## Hnrnph2 – Heterogeneous nuclear ribonucleoprotein H2, Mus musculus (entries 1 to 202 of 405)

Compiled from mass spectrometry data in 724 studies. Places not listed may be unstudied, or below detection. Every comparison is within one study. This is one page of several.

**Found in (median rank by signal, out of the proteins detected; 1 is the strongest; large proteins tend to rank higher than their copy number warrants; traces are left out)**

  cortical GFP-negative cells [no. 190 of 3900 (2 studies, 150 to 240)]
  hematopoietic progenitor cells [no. 260 of 6600 (1 study)]
  cortical neurons (Mus musculus with West Nile virus) [no. 300 of 4800 (1 study)]
  alveolar type 2 cells [no. 270 of 3700 (1 study)]
  blood myeloid cells [no. 340 of 6000 (1 study)]
  pancreatic epithelial cells [no. 340 of 5400 (1 study)]
  hepatoma cells [no. 500 of 8600 (1 study)]
  dentate gyrus granule cell layer [no. 340 of 3700 (1 study)]
  colon (Mus musculus with Citrobacter rodentium) [no. 440 of 4700 (1 study)]
  forebrain excitatory neurons [no. 450 of 4700 (1 study)]
  KP-1 cells [no. 400 of 3600 (1 study)]
  diaphragm [no. 550 of 6100 (1 study)]
  microglia [no. 540 of 6000 (9 studies, middle half 420 to 720)]
  IMG microglial cells [no. 640 of 7700 (2 studies, 450 to 830)]
  MIN6 cells [no. 550 of 5600 (2 studies, 350 to 740)]
  dorsal root ganglion [no. 660 of 7900 (3 studies, 550 to 1100)]
  pancreatic cancer organoids [no. 540 of 5100 (1 study)]
  hippocampal CA pyramidal cell layer [no. 490 of 3800 (1 study)]
  granulosa cells [no. 450 of 3200 (1 study)]
  γδT17 cells [no. 630 of 6100 (1 study)]
  cone photoreceptors [no. 270 of 1100 (1 study)]
  neuroblastoma tumor [no. 770 of 8200 (2 studies, 330 to 1200)]
  embryonic cerebral cortex [no. 680 of 6200 (2 studies, 130 to 1200)]
  NCU10K cells [no. 530 of 3600 (1 study)]
  intestinal epithelial cells [no. 760 of 7300 (1 study)]
  bone marrow neutrophils [no. 590 of 4000 (3 studies, 370 to 1900)]
  thalamus [no. 870 of 8800 (1 study)]
  Purkinje cells [no. 490 of 2600 (1 study)]
  motor cortex [no. 430 of 2100 (1 study)]
  astrocytes [no. 800 of 6800 (2 studies, 680 to 920)]
  kidney medullary cells [no. 640 of 4200 (1 study)]
  hematopoietic stem cells [no. 720 of 5100 (2 studies, 620 to 820)]
  cortical neurons [no. 730 of 5200 (8 studies, middle half 590 to 1400)]
  small cell lung cancer cells [no. 790 of 5700 (1 study)]
  dentate gyrus [no. 650 of 3800 (2 studies, 610 to 690)]
  corpus callosum [no. 770 of 5100 (2 studies, 340 to 1200)]
  primary myoblasts [no. 770 of 5000 (2 studies, 490 to 1000)]
  thoracic aorta [no. 970 of 7900 (1 study)]
  superior mesenteric artery [no. 540 of 2400 (1 study)]
  rod photoreceptors [no. 360 of 1100 (1 study)]
  kidney tubules [no. 860 of 6100 (2 studies, 840 to 880)]
  thymus [no. 990 of 7800 (3 studies, 850 to 4100)]
  spermatogonia [no. 870 of 5900 (2 studies, 610 to 1100)]
  natural killer cells [no. 760 of 4600 (2 studies, 370 to 1200)]
  macrophages [no. 840 of 5500 (2 studies, 720 to 960)]
  cerebral cortex [no. 760 of 4500 (15 studies, middle half 400 to 940)]
  BV-2 cells [no. 890 of 6100 (4 studies, 200 to 1800)]
  Hoxb8-derived macrophages [no. 820 of 5100 (2 studies, 330 to 1300)]
  hepatocytes [no. 850 of 5300 (4 studies, 660 to 1300)]
  E0771 cells [no. 910 of 6000 (1 study)]
  primary neurons [no. 1100 of 9200 (1 study)]
  bone marrow pro/pre-B cells [no. 760 of 4200 (1 study)]
  primary hepatocytes [no. 830 of 4900 (2 studies, 600 to 1100)]
  large intestine [no. 1000 of 7300 (1 study)]
  neural retina [no. 950 of 6200 (2 studies, 140 to 1700)]
  midbrain [no. 860 of 5100 (1 study)]
  neocortex [no. 880 of 5100 (1 study)]
  immortalized bone marrow-derived macrophages [no. 820 of 4400 (5 studies, 320 to 1100)]
  pulmonary artery smooth muscle cells [no. 590 of 2200 (1 study)]
  kidney glomerulus [no. 1200 of 8800 (1 study)]
  blood progenitor cells [no. 1200 of 8300 (1 study)]
  lung neutrophils [no. 810 of 4000 (2 studies, 420 to 1200)]
  spleen [no. 1000 of 6100 (13 studies, middle half 590 to 1800)]
  activated B cells [no. 1100 of 7800 (2 studies, 830 to 1400)]
  lung adenocarcinoma cells [no. 970 of 5500 (1 study)]
  striatum [no. 970 of 5100 (9 studies, middle half 680 to 1100)]
  B cells [no. 1100 of 6000 (3 studies, 940 to 2200)]
  retinal progenitor cells [no. 950 of 4700 (1 study)]
  naive CD4+ T cells [no. 850 of 3800 (3 studies, 540 to 1200)]
  fibroblasts [no. 1100 of 6400 (2 studies, 790 to 1400)]
  muscle stem cells [no. 1100 of 5900 (2 studies, 500 to 1600)]
  C2C12 cells [no. 1100 of 6100 (2 studies, 670 to 1500)]
  bone marrow-derived macrophages [no. 920 of 4300 (12 studies, middle half 730 to 1500)]
  stomach [no. 1200 of 7700 (3 studies, 840 to 1300)]
  retina [no. 870 of 3800 (14 studies, middle half 550 to 1200)]
  head [no. 1100 of 5800 (1 study)]
  embryo [no. 1100 of 5700 (1 study)]
  embryonic fibroblasts [no. 1000 of 5000 (25 studies, middle half 830 to 1600)]
  calvarial osteoblasts [no. 1000 of 4800 (1 study)]
  spleen T cells [no. 840 of 3300 (1 study)]
  liver endothelial cells [no. 930 of 4100 (1 study)]
  gonadal adipose tissue [no. 1200 of 6400 (1 study)]
  paw skin [no. 1200 of 6900 (2 studies, 1100 to 1400)]
  nucleus accumbens [no. 860 of 3500 (2 studies, 640 to 1100)]
  3T3-L1 adipocytes [no. 810 of 3000 (1 study)]
  cerebellum [no. 900 of 3600 (11 studies, middle half 790 to 1300)]
  Renca cells [no. 460 of 920 (1 study)]
  lineage-negative bone marrow cells [no. 950 of 4000 (1 study)]
  frontal cortex [no. 980 of 4200 (3 studies, 760 to 2500)]
  mini-oocytes [no. 1200 of 6000 (1 study)]
  pancreatic islets [no. 1300 of 7200 (4 studies, 220 to 2100)]
  brainstem [no. 1100 of 5000 (2 studies, 560 to 1600)]
  cultured microglia [no. 1300 of 7000 (1 study)]
  aortic root [no. 760 of 2400 (1 study)]
  C2C12 myotubes [no. 940 of 3700 (4 studies, 230 to 2100)]
  cortical thymic epithelial cells [no. 840 of 2900 (1 study)]
  tibialis anterior muscle [no. 850 of 3000 (1 study)]
  olfactory bulb [no. 950 of 3600 (3 studies, 920 to 2400)]
  CD8+ T cells [no. 1300 of 6500 (15 studies, middle half 910 to 1500)]
  glomeruli [no. 1600 of 9700 (1 study)]
  CD4+ T cells [no. 1300 of 6100 (9 studies, middle half 1000 to 1500)]
  Paneth cells (Mus musculus with Salmonella enterica) [no. 1100 of 4600 (1 study)]
  right atrium [no. 1200 of 5500 (2 studies, 640 to 1800)]
  hippocampus [no. 1100 of 4200 (40 studies, middle half 620 to 1500)]
  NIH-3T3 cells [no. 1200 of 4900 (7 studies, 240 to 3100)]
  Pfa1 cells [no. 1100 of 4100 (1 study)]
  naive CD8+ T cells [no. 1100 of 4700 (2 studies, 880 to 1400)]
  Paneth cells [no. 1100 of 4600 (1 study)]
  bone marrow [no. 1300 of 6200 (3 studies, 1000 to 1400)]
  glomerulus [no. 1100 of 4200 (5 studies, 310 to 2400)]
  cortex [no. 760 of 2100 (4 studies, 500 to 1300)]
  pericytes [no. 1200 of 5000 (1 study)]
  adipose tissue [no. 1400 of 6500 (1 study)]
  mIMCD-3 cells [no. 1200 of 5100 (2 studies, 980 to 1500)]
  pre-B cells [no. 940 of 3000 (2 studies, 800 to 1100)]
  posterior presomitic mesoderm [no. 1500 of 7400 (1 study)]
  intestinal organoids [no. 1200 of 4600 (3 studies, 460 to 1300)]
  somites [no. 1500 of 7500 (1 study)]
  anterior presomitic mesoderm [no. 1500 of 7500 (1 study)]
  left atrium [no. 1300 of 5300 (2 studies, 640 to 1900)]
  cardiac outflow tract [no. 1400 of 6200 (1 study)]
  Hoxb8 progenitor cells [no. 1200 of 4800 (1 study)]
  morula [no. 1000 of 3300 (1 study)]
  spleen B cells [no. 1400 of 5900 (2 studies, 1100 to 1600)]
  J774A.1 cells [no. 1400 of 5900 (1 study)]
  mammary tumor cells [no. 940 of 2800 (2 studies, 610 to 1300)]
  hippocampal neurons [no. 1500 of 7300 (2 studies, 1200 to 1900)]
  circle of Willis [no. 1100 of 4000 (1 study)]
  activated splenocytes [no. 1300 of 5000 (1 study)]
  Neuro-2a cells [no. 1500 of 6900 (3 studies, 760 to 2000)]
  mixed forebrain culture [no. 1100 of 3300 (1 study)]
  spinal cord macrophages [no. 1700 of 8400 (1 study)]
  RAW264.7 cells [no. 1300 of 5100 (4 studies, 930 to 1600)]
  preosteoclasts [no. 1400 of 5600 (1 study)]
  right ventricle [no. 1300 of 4800 (4 studies, 800 to 2200)]
  cardiac endothelial cells [no. 870 of 2100 (1 study)]
  cytotoxic T cells [no. 1500 of 6600 (5 studies, 1400 to 2300)]
  activated CD4+ T cells [no. 1300 of 4600 (2 studies, 540 to 2000)]
  gonadal white adipocytes [no. 1700 of 7600 (1 study)]
  ovary [no. 1600 of 6900 (2 studies, 1500 to 1700)]
  brain endothelial cells [no. 1200 of 4300 (5 studies, 550 to 1400)]
  Hoxb8-derived neutrophils [no. 1200 of 3900 (1 study)]
  colon [no. 1100 of 3300 (12 studies, middle half 980 to 1600)]
  KPK cells [no. 1200 of 3700 (1 study)]
  lung [no. 1400 of 5000 (19 studies, middle half 1100 to 1900)]
  CGR8 cells [no. 1500 of 6000 (1 study)]
  bronchoalveolar lavage fluid [no. 850 of 1900 (2 studies, 720 to 980)]
  colonic mucus [no. 770 of 1500 (1 study)]
  Th17 cells [no. 1300 of 4600 (2 studies, 1000 to 1600)]
  bone marrow monocytes [no. 1300 of 4100 (1 study)]
  brain [no. 1300 of 4400 (41 studies, middle half 660 to 1900)]
  immortalized macrophages [no. 1200 of 3400 (2 studies, 870 to 1500)]
  CLU177 cells [no. 1300 of 4100 (1 study)]
  bone marrow-derived macrophages (Mus musculus with Mycobacterium avium) [no. 930 of 2100 (1 study)]
  renal proximal tubule cells [no. 910 of 2000 (1 study)]
  splenic red pulp macrophages [no. 1600 of 6400 (1 study)]
  podocytes [no. 1500 of 5500 (2 studies, 1400 to 1600)]
  peritoneal macrophages [no. 1700 of 6800 (1 study)]
  embryo head [no. 1800 of 7400 (1 study)]
  kidney [no. 1500 of 5200 (24 studies, middle half 760 to 1700)]
  spinal cord stem cell cultures [no. 1400 of 4900 (1 study)]
  pancreatic cancer cells [no. 1700 of 7100 (1 study)]
  tendon [no. 1100 of 3000 (2 studies, 1100 to 1200)]
  testis [no. 1800 of 7200 (5 studies, 140 to 3300)]
  liver-recruited macrophages [no. 1400 of 4600 (1 study)]
  glomerular endothelial cells [no. 1300 of 4000 (1 study)]
  hypothalamus [no. 1500 of 5000 (8 studies, middle half 1200 to 2100)]
  full-grown oocytes [no. 1400 of 4200 (1 study)]
  soleus muscle [no. 1500 of 4800 (5 studies, 1200 to 2800)]
  cardiomyocytes [no. 1600 of 5800 (2 studies, 1300 to 1900)]
  muscle [no. 1300 of 3500 (2 studies, 1100 to 1400)]
  AML12 cells [no. 1400 of 4100 (3 studies, 1200 to 1500)]
  tenocytes [no. 1700 of 6200 (1 study)]
  small intestine [no. 1700 of 6000 (2 studies, 1600 to 1700)]
  AML cells [no. 1600 of 5600 (1 study)]
  subcutaneous adipose tissue [no. 1700 of 6200 (2 studies, 1100 to 2300)]
  cancer-associated fibroblasts [no. 1600 of 5500 (1 study)]
  muscle satellite cells [no. 1100 of 2700 (1 study)]
  proximal colon [no. 1700 of 5900 (1 study)]
  mesangial cells [no. 1300 of 3500 (1 study)]
  distal colon [no. 1700 of 6000 (1 study)]
  visceral adipose tissue [no. 1800 of 6300 (2 studies, 1200 to 2300)]
  liver [no. 1500 of 4800 (82 studies, middle half 1200 to 1900)]
  lung fibroblasts [no. 1900 of 7100 (1 study)]
  osteoclasts [no. 1300 of 3400 (1 study)]
  heart left ventricle [no. 1300 of 3500 (6 studies, 560 to 2300)]
  kidney cortex [no. 920 of 1700 (1 study)]
  sciatic nerve [no. 1800 of 6400 (5 studies, 940 to 2200)]
  mast cells [no. 1800 of 6600 (1 study)]
  cortical astrocytes [no. 1400 of 3900 (2 studies, 690 to 2100)]
  suprachiasmatic nucleus [no. 880 of 1500 (1 study)]
  sublingual gland [no. 1400 of 3900 (1 study)]
  ileum [no. 1800 of 6100 (1 study)]
  neural progenitor cells [no. 1500 of 4600 (2 studies, 680 to 2400)]
  forebrain [no. 970 of 1800 (1 study)]
  iKras PDAC cells [no. 1600 of 5100 (1 study)]
  intestinal crypts [no. 1500 of 4100 (1 study)]
  LSK hematopoietic stem and progenitor cells [no. 900 of 1500 (1 study)]
  cecum [no. 1500 of 4200 (1 study)]
  intestine [no. 2000 of 7600 (3 studies, 1300 to 3100)]
  pancreas [no. 1900 of 7000 (3 studies, 790 to 2300)]
  bone marrow inflammatory monocytes [no. 1900 of 6700 (1 study)]